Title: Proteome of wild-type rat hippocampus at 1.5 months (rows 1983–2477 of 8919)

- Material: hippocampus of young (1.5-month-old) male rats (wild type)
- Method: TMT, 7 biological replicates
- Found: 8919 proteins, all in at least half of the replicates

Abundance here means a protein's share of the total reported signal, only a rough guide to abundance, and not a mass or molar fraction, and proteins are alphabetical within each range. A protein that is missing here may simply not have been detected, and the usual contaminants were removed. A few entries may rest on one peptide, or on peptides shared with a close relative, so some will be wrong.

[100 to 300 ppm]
Abca2 (ATP-binding cassette sub-family A member 2); Abcf2 (ATP-binding cassette sub-family F member 2); Abl2 (Tyrosine-protein kinase); Acad8 (Acyl-CoA dehydrogenase family, member 8); Acan (Aggrecan core protein); Actbl2 (Actin, beta-like 2); Adam11 (ADAM metallopeptidase domain 11); Adgrb3 (Adhesion G protein-coupled receptor B3); Adrm1 (Proteasomal ubiquitin receptor ADRM1); Agfg1 (Arf-GAP domain and FG repeat-containing protein 1); Ago2 (Protein argonaute-2); Aldh1a1 (Aldehyde dehydrogenase 1A1); Aldh3a2 (Aldehyde dehydrogenase); Ank1 (Ankyrin 1); Apex1 (DNA repair nuclease/redox regulator APEX1); Apoo (MICOS complex subunit); Apool (MICOS complex subunit); Arhgap26; Armc1 (Armadillo repeat-containing protein 1); Atp5mg (ATP synthase F(0) complex subunit g, mitochondrial); Avl9 (AVL9 cell migration associated); Bcl2l13 (Bcl2-like 13); Bcs1l; Bltp1 (Bridge-like lipid transfer protein family member 1); Bltp3b (Bridge-like lipid transfer protein family member 3B); Bola2 (BolA-like protein 2); Bphl (Biphenyl hydrolase-like (Serine hydrolase)).
Brsk2 (Serine/threonine-protein kinase BRSK2); Cadps2 (Calcium dependent secretion activator 2); Calcoco1 (Calcium-binding and coiled-coil domain-containing protein 1); Capn5 (Calpain-5); Cavin1 (Caveolae associated protein 1); Ccdc177 (Coiled-coil domain containing 177); Cd200 (Cd200 molecule); Cdc5l (Cell division cycle 5-like protein); Cds2 (Phosphatidate cytidylyltransferase 2); Chmp4bl1 (Chromatin modifying protein 4B-like 1); Ckap4 (Cytoskeleton-associated protein 4); Clcn3 (H(+)/Cl(-) exchange transporter 3); Cmpk2 (UMP-CMP kinase 2, mitochondrial); Cox6a1 (Cytochrome c oxidase subunit 6A1, mitochondrial); Cox7a2 (Cytochrome c oxidase subunit 7A2, mitochondrial); Cox7c (Cytochrome c oxidase subunit 7C, mitochondrial); Cp (Ceruloplasmin); Cpd (Carboxypeptidase D); Cpsf6 (Cleavage and polyadenylation specificity factor subunit 6); Cpt2 (Carnitine O-palmitoyltransferase 2, mitochondrial); Crip2 (Cysteine-rich protein 2); Crtc1 (CREB-regulated transcription coactivator 1); Cryzl1 (Crystallin zeta like 1); Ctps2 (CTP synthase 2); Cxadr (Coxsackievirus and adenovirus receptor homolog); Czib (CXXC motif containing zinc binding protein); Dab2ip (DAB2 interacting protein).
Dag1 (Dystroglycan 1); Dcps (m7GpppX diphosphatase); Dcun1d1; Dgki (Diacylglycerol kinase iota); Dgkq (Diacylglycerol kinase theta); Dhtkd1 (2-oxoadipate dehydrogenase complex component E1); Dnaja3 (DnaJ homolog subfamily A member 3, mitochondrial); Dnajc8 (DnaJ homolog subfamily C member 8); Dock1; Dock7 (Dedicator of cytokinesis 7); Efl1 (Elongation factor-like GTPase 1); Eif3e (Eukaryotic translation initiation factor 3 subunit E); Ermp1 (Endoplasmic reticulum metallopeptidase 1); Fam169a (Family with sequence similarity 169, member A); Fbxo2; Fhl1 (Four and a half LIM domains protein 1); Fmr1 (Fragile X messenger ribonucleoprotein 1); Fxyd7 (FXYD domain-containing ion transport regulator 7); Gabra1 (Gamma-aminobutyric acid receptor subunit alpha-1); Galk1 (Galactokinase); Gcsh (Glycine cleavage system H protein, mitochondrial); Gnpda2 (Glucosamine-6-phosphate deaminase 2); Gpt (Alanine aminotransferase 1); Gpx1 (Glutathione peroxidase 1); Gsr (glutathione-disulfide reductase); H1f2 (H1.2 linker histone, cluster member); Hba.
Hnrnpll (Heterogeneous nuclear ribonucleoprotein L-like); Hpx (Hemopexin); Ica1 (Islet cell autoantigen 1); Il1rap (Interleukin-1 receptor accessory protein); Ilf2 (Interleukin enhancer-binding factor 2); Ilk (Scaffold protein ILK); Inf2 (Inverted formin-2); Itch (E3 ubiquitin-protein ligase); Itgb8 (Integrin beta); Jam3 (Junctional adhesion molecule C); Kidins220 (Kinase D-interacting substrate of 220 kDa); Lactb (Serine beta-lactamase-like protein LACTB, mitochondrial); Lactb2 (Endoribonuclease LACTB2); Lcmt1 (Leucine carboxyl methyltransferase 1); Lgalsl (Galectin); Lman2 (Lman2 protein); LOC103694865; M6pr (Cation-dependent mannose-6-phosphate receptor); Mark4 (non-specific serine/threonine protein kinase); Mast3 (non-specific serine/threonine protein kinase); Mogs (Mannosyl-oligosaccharide glucosidase); Mta2 (Metastasis-associated gene family, member 2); Mtx1 (Metaxin-1); Mug1 (Murinoglobulin-1); Mvd (Diphosphomevalonate decarboxylase); Mybbp1a (Myb-binding protein 1A); Naca (Nascent polypeptide associated complex subunit alpha).
Nadk2 (NAD kinase 2, mitochondrial); Nap1l4 (Nucleosome assembly protein 1-like 4); Naxd (ATP-dependent (S)-NAD(P)H-hydrate dehydratase); Naxe (NAD(P)H-hydrate epimerase); Nbas (NBAS subunit of NRZ tethering complex); Ndrg3 (Protein NDRG3); Ndufb3; Nherf2 (Na(+)/H(+) exchange regulatory cofactor NHE-RF); Niban2 (Protein Niban 2); Nid1 (Nidogen 1); Nqo1 (NAD(P)H dehydrogenase [quinone] 1); Nrxn2 (Neurexin-2); Nudt21 (Cleavage and polyadenylation specificity factor subunit 5); Nudt9 (ADP-ribose pyrophosphatase, mitochondrial); Nutf2 (Nuclear transport factor 2); Oxsr1 (Serine/threonine-protein kinase OSR1); Pam (Peptidylglycine alpha-amidating monooxygenase); Pank4 (4'-phosphopantetheine phosphatase); Papss1 (Bifunctional 3'-phosphoadenosine 5'-phosphosulfate synthase 1); Parp1 (Poly [ADP-ribose] polymerase 1); Pbdc1 (Polysaccharide biosynthesis domain containing 1); Pbxip1 (Pre-B-cell leukemia transcription factor-interacting protein 1); Pde4b (3',5'-cyclic-AMP phosphodiesterase 4B); Pex19; Pfdn1 (Prefoldin subunit 1); Pfdn5 (Prefoldin subunit 5); Pfkfb2 (6-phosphofructo-2-kinase/fructose-2,6-bisphosphatase 2).
Pgk2 (Phosphoglycerate kinase); Phpt1; Pip4k2a (Phosphatidylinositol 5-phosphate 4-kinase type-2 alpha); Plcxd3 (Phosphatidylinositol-specific phospholipase C, X domain containing 3); Plekha5 (Pleckstrin homology domain containing A5); Pmpca; Pmpcb (Mitochondrial-processing peptidase subunit beta); Pnma8b (PNMA family member 8B); Ppp1cb (Serine/threonine-protein phosphatase PP1-beta catalytic subunit); Ppp1r12c (Protein phosphatase 1 regulatory subunit); Ppt1 (Palmitoyl-protein thioesterase 1); Prkag2 (Protein kinase AMP-activated non-catalytic subunit gamma 2); Prodh (Proline dehydrogenase); Psmb3 (Proteasome subunit beta type-3); Psmd9; Pten (Phosphatidylinositol 3,4,5-trisphosphate 3-phosphatase and dual-specificity protein phosphatase PTEN); Ptma (Prothymosin alpha); Qki (KH domain-containing RNA-binding protein QKI); Rab3b (Ras-related protein Rab-3B); Rab4b (Ras-related protein Rab-4B); Rab5a (Ras-related protein Rab-5A); Rasgrp1 (RAS guanyl-releasing protein 1); Rbm25l1; Rbm39 (RNA-binding protein 39); Rcc2 (Protein RCC2); Reep2; Rftn2 (Raftlin family member 2).
Rims2 (Regulating synaptic membrane exocytosis protein 2); Rpl14 (Large ribosomal subunit protein eL14); Rpl22 (Large ribosomal subunit protein eL22); Rpl37 (Large ribosomal subunit protein eL37); Rps24 (40S ribosomal protein S24); Rtca (RNA 3'-terminal phosphate cyclase); Rufy3 (Protein RUFY3); Sap18 (Histone deacetylase complex subunit SAP18); Scarb2 (Lysosome membrane protein 2); Sec13 (Protein SEC13 homolog); Sel1l (SEL1L adaptor subunit of SYVN1 ubiquitin ligase); Sf1 (Splicing factor 1); Sgsm1 (Small G protein signaling modulator 1); Sh3bgrl (SH3 domain-binding glutamic acid-rich-like protein); Skic8 (Superkiller complex protein 8); Slc25a46 (Mitochondrial outer membrane protein SLC25A46); Slc39a10 (Solute carrier family 39 member 10); Slc44a1 (Choline transporter-like protein); Sltm (SAFB-like transcription modulator); Smap1 (Small ArfGAP 1); Sncb (Beta-synuclein); Spon1 (Spondin-1); Srm (Spermidine synthase); Srp72 (Signal recognition particle subunit SRP72); Srr (Serine racemase); Srsf2 (Serine/arginine-rich splicing factor 2); Strip1 (Striatin-interacting protein 1).
Stt3b (Dolichyl-diphosphooligosaccharide--protein glycosyltransferase subunit STT3B); Stx7 (Syntaxin-7); Stxbp3 (Syntaxin binding protein 3); Supv3l1 (ATP-dependent RNA helicase SUPV3L1, mitochondrial); Syap1 (Synapse-associated protein 1); Syngr3 (Synaptogyrin 3); Tars2 (Threonine--tRNA ligase, mitochondrial); Tbcc (Tubulin folding cofactor C); Tbce (Tubulin-specific chaperone E); Tcea1 (Transcription elongation factor A protein 1); Tcp11l1 (T-complex 11 like 1); Tgm2 (Protein-glutamine gamma-glutamyltransferase 2); Tiam1; Timm50 (Mitochondrial import inner membrane translocase subunit TIM50); Timm9 (Mitochondrial import inner membrane translocase subunit Tim9); Tmed2 (Transmembrane emp24 domain-containing protein 2); Tmpo (Lamina-associated polypeptide 2, isoform beta); Tmx3 (Protein disulfide-isomerase TMX3); Tomm22 (Mitochondrial import receptor subunit TOM22 homolog); Traf3 (TNF receptor-associated factor); Trappc11 (Trafficking protein particle complex subunit 11); Trappc3 (Trafficking protein particle complex subunit 3); Trappc9 (Trafficking protein particle complex subunit 9); Tsg101 (Tumor susceptibility gene 101 protein); Ttc1 (Tetratricopeptide repeat protein 1); Ttll12 (Tubulin tyrosine ligase like 12); Tubb2b (Tubulin beta-2B chain).
Twf1 (Twinfilin-1); Ube2i (SUMO-conjugating enzyme UBC9); Ube2k (Ubiquitin-conjugating enzyme E2K); Ube2v2 (Ubiquitin conjugating enzyme E2 V2); Ubxn6 (UBX domain protein 6); Ufl1 (E3 UFM1-protein ligase 1); Umps; Usp32 (ubiquitinyl hydrolase 1); Vamp7 (Vesicle-associated membrane protein 7); Vipas39 (Spermatogenesis-defective protein 39 homolog); Vps11 (Vacuolar protein sorting-associated protein 11 homolog); Vps18 (Vacuolar protein sorting-associated protein 18 homolog); Vps35l (VPS35 endosomal protein-sorting factor-like); Vta1 (Vesicle trafficking 1); Wasf3 (Wiskott-Aldrich syndrome protein family member); Washc5 (WASH complex subunit 5); Wdr11 (WD repeat domain 11); Wdr26 (WD repeat-containing protein 26); Wipi2 (WD repeat domain phosphoinositide-interacting protein 2); Yjefn3 (YjeF N-terminal domain containing 3).

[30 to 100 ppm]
Aacs (Acetoacetyl-CoA synthetase); Abcf1 (ATP-binding cassette sub-family F member 1); Acadm (Medium-chain specific acyl-CoA dehydrogenase, mitochondrial); Acads (Short-chain specific acyl-CoA dehydrogenase, mitochondrial); Acp6 (Acid phosphatase 6, lysophosphatidic); Adcy2 (Adenylate cyclase type 2); Adcy5 (Adenylate cyclase type 5); Adgrg1 (Adhesion G-protein coupled receptor G1); Adprs (ADP-ribosylhydrolase ARH3); Aip (AH receptor-interacting protein); Ak2 (Adenylate kinase 2, mitochondrial); Anln (Anillin); Apoa1 (Apolipoprotein A-I); Arhgef11 (Rho guanine nucleotide exchange factor 11); Arhgef9 (Rho guanine nucleotide exchange factor 9); Arih1 (E3 ubiquitin-protein ligase ARIH1); Armc6 (Armadillo repeat containing 6).
Aspa (Aspartoacylase); Ass1 (Argininosuccinate synthase); Atad1 (Outer mitochondrial transmembrane helix translocase); Atat1 (Alpha-tubulin N-acetyltransferase 1); Atcay (Caytaxin); Atp5mpl (ATP synthase subunit ATP5MPL, mitochondrial); Atrn (Attractin); Atxn2 (Ataxin 2); Bag5 (BAG family molecular chaperone regulator 5); Bpgm (Phosphoglycerate mutase); Bub3 (BUB3 mitotic checkpoint protein); Ca1 (Carbonic anhydrase 1); Cacnb2 (Voltage-dependent L-type calcium channel subunit beta-2); Cacnb3 (Voltage-dependent L-type calcium channel subunit beta-3); Cacnb4 (Voltage-dependent L-type calcium channel subunit beta-4); Capza1 (F-actin-capping protein subunit alpha-1); Cd9 (CD9 antigen).
Cdh10 (Cadherin 10); Cdk16; Cdkl5 (Cyclin-dependent kinase-like 5); Cetn2 (Centrin 2); Chkb (Choline/ethanolamine kinase); Chmp2b (Charged multivesicular body protein 2B); Chmp7 (Charged multivesicular body protein 7); Chp1 (Calcineurin B homologous protein 1); Clk2; Clybl (Citramalyl-CoA lyase, mitochondrial); Cnpy2 (Canopy FGF signaling regulator 2); Coasy (Bifunctional coenzyme A synthase); Comtd1 (Catechol-O-methyltransferase domain containing 1); Cope (Coatomer subunit epsilon); Cops6 (COP9 signalosome complex subunit 6); Cops7a; Cpt1c (Palmitoyl thioesterase CPT1C).
Cracd (Capping protein inhibiting regulator of actin dynamics); Crkl (Crk-like protein); Csnk1g3 (non-specific serine/threonine protein kinase); Csnk2a2 (Casein kinase II subunit alpha); Cul4a (Cullin-4A); D2hgdh (D-2-hydroxyglutarate dehydrogenase, mitochondrial); Dctn5 (Dynactin subunit 5); Dctn6; Ddx42 (ATP-dependent RNA helicase DDX42); Dhrs7 (Dehydrogenase/reductase 7); Dhrs7b (Dehydrogenase/reductase SDR family member 7B); Dnajb11 (DnaJ homolog subfamily B member 11); Dnajc3 (DnaJ homolog subfamily C member 3); Drg1 (Developmentally-regulated GTP-binding protein 1); Eef1e1; Ehd4 (EH-domain containing 4); Eipr1 (EARP and GARP complex-interacting protein 1).
Eps8 (Epidermal growth factor receptor kinase substrate 8); Ermn (Ermin); Esyt1 (Extended synaptotagmin-1); Evl (Ena/VASP-like protein); Exoc1 (Exocyst complex component 1); Exog (Nuclease EXOG, mitochondrial); Faf1 (Fas associated factor 1); Faf2 (Fas associated factor family member 2); Fam49a; Fam91a1 (Fam91a1 protein); Fbxo6 (F-box only protein 6); Fkbp1a (Peptidyl-prolyl cis-trans isomerase FKBP1A); Fkbp2 (peptidylprolyl isomerase); Frrs1l (DOMON domain-containing protein FRRS1L); Gatm (Glycine amidinotransferase); Gcdh (Glutaryl-CoA dehydrogenase, mitochondrial); Gfus (GDP-L-fucose synthase).
Gng12 (Guanine nucleotide-binding protein subunit gamma); Gnpda1; Gprc5b (G protein-coupled receptor, class C, group 5, member B); Gpsm1 (G-protein-signaling modulator 1); Grhpr (Glyoxylate reductase/hydroxypyruvate reductase); Grm1 (Metabotropic glutamate receptor 1); Gspt2 (G1 to S phase transition 2); H2az2 (Histone H2A); Habp4 (Intracellular hyaluronan-binding protein 4); Hcn2 (Potassium/sodium hyperpolarization-activated cyclic nucleotide-gated channel 2); Hdac2 (Histone deacetylase 2); Hdgfl2 (Hepatoma-derived growth factor-related protein 2); Hectd3 (E3 ubiquitin-protein ligase HECTD3); Hecw2 (HECT-type E3 ubiquitin transferase); Hip1 (Huntingtin interacting protein 1); Hnrnph1; Hpcal1 (Hippocalcin-like protein 1).
Hsbp1 (Heat shock factor-binding protein 1); Hsdl1 (Inactive hydroxysteroid dehydrogenase-like protein 1); Igf2r (Cation-independent mannose-6-phosphate receptor); Iscu (Iron-sulfur cluster assembly enzyme ISCU); Isoc1 (Isochorismatase domain-containing protein 1); Kcnip4 (Kv channel-interacting protein 4); Khdrbs1 (KH domain-containing, RNA-binding, signal transduction-associated protein 1); Kif21b (Kinesin-like protein KIF21B); Kifap3 (Kinesin-associated protein 3); Ksr1 (non-specific serine/threonine protein kinase); Ksr2 (Kinase suppressor of ras 2); Lama4 (Laminin subunit alpha-4); Larp1 (La ribonucleoprotein 1, translational regulator); Lgi3 (Leucine-rich repeat LGI family, member 3); Lin7a (Protein lin-7 homolog); Lrrc40 (Leucine rich repeat containing 40); Luc7l2 (RNA-binding protein Luc7-like).
Lzts3 (Leucine zipper tumor suppressor family member 3); Map2k2 (Dual specificity mitogen-activated protein kinase kinase 2); Matn4 (Matrilin 4); Mblac2 (Acyl-coenzyme A thioesterase MBLAC2); Mcam (Cell surface glycoprotein MUC18); Mcts1 (Malignant T-cell-amplified sequence 1); Mia2 (MIA SH3 domain ER export factor 2); Mien1 (Migration and invasion enhancer 1); Mlc1 (Modulator of VRAC current 1); Mob4 (MOB-like protein phocein); Mrps22 (Mitochondrial ribosomal protein S22); Mrps36; Mtmr6 (Phosphatidylinositol-3,5-bisphosphate 3-phosphatase MTMR6); Mtx2 (Metaxin 2); Mycbp2; Myg1 (MYG1 exonuclease); Nae1.
Nck2 (Cytoplasmic protein); Ncln (BOS complex subunit NCLN); Ncoa7 (Nuclear receptor coactivator 7); Necab1 (N-terminal EF-hand calcium-binding protein 1); Nell2 (Protein kinase C-binding protein NELL2); Nhlrc2 (NHL repeat-containing protein 2); Nid2 (Nidogen-2); Nipsnap3b (Nipsnap homolog 3A (C. elegans)); Nlrx1 (NLR family member X1); Nova1; Nrbp2 (Nuclear receptor-binding protein 2); Nrp2 (Neuropilin-2); Nsmf (NMDA receptor synaptonuclear signaling and neuronal migration factor); Nt5c3a; Nt5e (5'-nucleotidase); Nudt10; Nup155 (Nucleoporin 155).
Nup205 (Nucleoporin 205); Ociad1 (OCIA domain-containing protein 1); Osbp2 (Oxysterol-binding protein); Osbpl8 (Oxysterol-binding protein); Oscp1 (Protein OSCP1); Oxsm (3-oxoacyl-[acyl-carrier-protein] synthase, mitochondrial); Pacs2 (Phosphofurin acidic cluster sorting protein 2); Paip1 (Polyadenylate-binding protein-interacting protein 1); Palm3 (Paralemmin 3); Palmd (Palmdelphin); Pdcd5 (Programmed cell death protein 5); Pde4d (3',5'-cyclic-AMP phosphodiesterase 4D); Pi4k2a (Phosphatidylinositol 4-kinase type 2-alpha); Pkn1 (Serine/threonine-protein kinase N1); Plgrkt (Plasminogen receptor (KT)); Pls1 (Plastin 1); Pmm2 (Phosphomannomutase).
Ppfia4 (PTPRF interacting protein alpha 4); Ppih (Peptidyl-prolyl cis-trans isomerase); Ppm1b; Ppp1r13b (Protein phosphatase 1, regulatory subunit 13B); Prex2 (Phosphatidylinositol 3,4,5-trisphosphate-dependent Rac exchanger 2 protein); Prr36; Prrt2 (Proline-rich transmembrane protein 2); Psmd5 (26S proteasome non-ATPase regulatory subunit 5); Ptcd3 (Small ribosomal subunit protein mS39); Ptprg (Receptor-type tyrosine-protein phosphatase gamma); Purg (Purine-rich element binding protein G); Pvalb (Parvalbumin alpha); Raly (RCG37353, isoform CRA_b); Ranbp3 (RAN binding protein 3); Rap1gap2 (RAP1 GTPase activating protein 2); Rasal2 (RAS protein activator like 2); Rbp1 (Retinol-binding protein 1).
Rcn1 (Reticulocalbin-1); Reps1 (RALBP1 associated Eps domain containing 1); Rexo2 (Oligoribonuclease, mitochondrial); Rnf123 (RING-type E3 ubiquitin transferase); Robo1 (Roundabout guidance receptor 1); Rpl36; Rps26 (Small ribosomal subunit protein eS26); Rps6ka5 (non-specific serine/threonine protein kinase); Rsu1 (Ras suppressor protein 1); S100a16; Sbds (Ribosome maturation protein SBDS); Scg5 (Neuroendocrine protein 7B2); Scyl2 (SCY1-like protein 2); Sdk2 (Sidekick cell adhesion molecule 2); Sec16a (Protein transport protein sec16); Selenbp1 (Methanethiol oxidase); Setd3 (Actin-histidine N-methyltransferase).
Sh3glb1 (Endophilin-B1); Shtn1 (Shootin-1); Slc12a6 (Solute carrier family 12, member 6); Slc16a1 (Monocarboxylate transporter 1); Slc25a51 (Mitochondrial nicotinamide adenine dinucleotide transporter SLC25A51); Slc2a13 (Proton myo-inositol cotransporter); Slc38a3 (Sodium-coupled neutral amino acid transporter 3); Slc4a1 (Anion exchange protein); Smarca5; Snap47 (Synaptosomal-associated protein 47); Snrpa (U1 small nuclear ribonucleoprotein A); Snrpd3 (Small nuclear ribonucleoprotein Sm D3); Sos1 (SOS Ras/Rac guanine nucleotide exchange factor 1); Spryd4 (SPRY domain-containing protein 4); Srsf10 (Serine/arginine-rich splicing factor 10); Srsf7 (Serine/arginine-rich splicing factor 7); Stk39 (STE20/SPS1-related proline-alanine-rich protein kinase).
Stt3a (Dolichyl-diphosphooligosaccharide--protein glycosyltransferase subunit STT3A); Stx6 (Syntaxin-6); Surf4 (Surfeit locus protein 1); Synj2bp (Synaptojanin-2-binding protein); Syt2 (Synaptotagmin-2); Tdrkh (Tudor and KH domain containing); Thnsl1 (Threonine synthase-like 1); Thsd7a (Thrombospondin type-1 domain-containing protein 7A); Timm13 (Mitochondrial import inner membrane translocase subunit Tim13); Timm8a (Mitochondrial import inner membrane translocase subunit Tim8 A); Timm8b (Mitochondrial import inner membrane translocase subunit Tim8 B); Tmod1; Tnfaip8l3 (TNF alpha induced protein 8 like 3); Tnpo2 (Transportin 2); Tns1 (Tensin 1); Trappc4 (Trafficking protein particle complex subunit); Trim9 (E3 ubiquitin-protein ligase TRIM9).
Trip12 (E3 ubiquitin-protein ligase); Trpv2 (Transient receptor potential cation channel subfamily V member 2); Tsc1 (Hamartin); Tsc2 (Tuberin); Ttbk1; Ttc9 (Tetratricopeptide repeat domain 9); Ube2d2 (Ubiquitin-conjugating enzyme E2 D2); Ube4a (Ubiquitin conjugation factor E4); Ube4b (Ubiquitin conjugation factor E4); Ubr1 (E3 ubiquitin-protein ligase); Ufd1 (Ubiquitin recognition factor in ER-associated degradation protein 1); Uqcrq (Cytochrome b-c1 complex subunit 8); Usp11 (Ubiquitin carboxyl-terminal hydrolase 11); Usp4 (Ubiquitin carboxyl-terminal hydrolase 4); Usp8 (Ubiquitin carboxyl-terminal hydrolase 8); Vac14 (Protein VAC14 homolog); Vcam1 (Vascular cell adhesion protein 1).
Vps16; Vps33a (Vacuolar protein sorting-associated protein 33A); Vps39 (VPS39 subunit of HOPS complex); Zfp638 (Zinc finger protein 638).